**nsfb – Vesicle-fusing ATPase, Danio rerio**

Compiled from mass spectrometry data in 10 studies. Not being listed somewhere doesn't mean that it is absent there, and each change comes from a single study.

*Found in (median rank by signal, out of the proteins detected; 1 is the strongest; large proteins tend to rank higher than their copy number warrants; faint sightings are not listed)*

- PAC2 cells [rank 570 of 6400 (1 study)]
- sperm [rank 790 of 4700 (1 study)]
- atrium [rank 970 of 5300 (1 study)]
- ventricle [rank 990 of 5000 (1 study)]
- gastrointestinal tract [rank 650 of 1700 (1 study)]
- embryo [rank 1300 of 5700 (2 studies, 550 to 2100)]
- liver [rank 1400 of 5200 (1 study)]
- larva [rank 1800 of 6000 (1 study)]
- larval trunk [rank 3200 of 5700 (1 study)]

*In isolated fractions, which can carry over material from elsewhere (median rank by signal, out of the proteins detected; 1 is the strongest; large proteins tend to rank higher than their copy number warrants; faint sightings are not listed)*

- brain, myelin [rank 140 of 480 (1 study)]